## Mus musculus F-box and WD-40 domain protein 13 (Fbxw13)

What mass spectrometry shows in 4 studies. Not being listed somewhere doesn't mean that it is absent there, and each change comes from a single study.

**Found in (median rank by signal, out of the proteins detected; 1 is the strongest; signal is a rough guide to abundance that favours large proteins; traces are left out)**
* MII oocytes; no. 200 of 1800 (2 studies, 97 to 300)
* morula; no. 1800 of 3300 (1 study)

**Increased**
* oocytes isolated from mouse ovaries | postnatal day 10 vs day 5 | 3.7× (n=6)
* oocytes isolated from mouse ovaries | postnatal day 15 vs day 10 | 2× (n=6)
* oocytes isolated from mouse ovaries | postnatal day 21 vs day 15 | 1.8× (n=6)